Phosphate-binding protein PstS (pstS), Pseudomonas aeruginosa

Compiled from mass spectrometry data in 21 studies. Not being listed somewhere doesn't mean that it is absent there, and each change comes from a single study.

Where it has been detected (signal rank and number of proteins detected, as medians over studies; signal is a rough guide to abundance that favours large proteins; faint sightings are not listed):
- pellicle biofilm — no. 89 of 1800 (1 study)
- cultured cells — no. 960 of 2700 (17 studies, middle half 740 to 1100)
- intracellular in epithelial cells (Pseudomonas aeruginosa with Homo sapiens) — no. 1400 of 4200 (1 study)
- cultured cells (Pseudomonas aeruginosa with Pseudomonas phage WCHPA-P1) — no. 1300 of 3400 (1 study)
- cultured cells (Pseudomonas aeruginosa with Pseudomonas phage phiKZ) — no. 1300 of 3000 (2 studies, 1100 to 1500)

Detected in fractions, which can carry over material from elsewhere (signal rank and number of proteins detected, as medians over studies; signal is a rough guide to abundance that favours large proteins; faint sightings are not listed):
- cultured cells, culture medium — no. 88 of 590 (1 study)

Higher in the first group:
- Pseudomonas aeruginosa PA14 cultures | SsoPox W263I lactonase vs inactive SsoPox 5A8 | 3.7× (n=4)
- Pseudomonas aeruginosa PA14 cultures | GcL lactonase vs inactive SsoPox 5A8 | 1.9× (n=4)
- Pseudomonas aeruginosa PA14 cultures | SsoPox W263I plus GcL lactonases vs inactive SsoPox 5A8 | 4× (n=4)

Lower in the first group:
- Pseudomonas aeruginosa clinical isolate LESB58 grown in cation-adjusted Mueller-Hinton broth | piperacillin (4 h) vs untreated 4 h control | 1.8× (n=4)
- Pseudomonas aeruginosa UCBPP-PA14 cells in MOPS minimal medium | nutrient-replete growth vs 48 h nitrogen starvation | 2.9× (n=4)

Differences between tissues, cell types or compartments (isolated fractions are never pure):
- Pseudomonas aeruginosa UCBPP-PA14 cells grown in minimal medium | polyphosphate granule-enriched pellet vs whole cell lysate | quantified only in Whole lysate (n=2)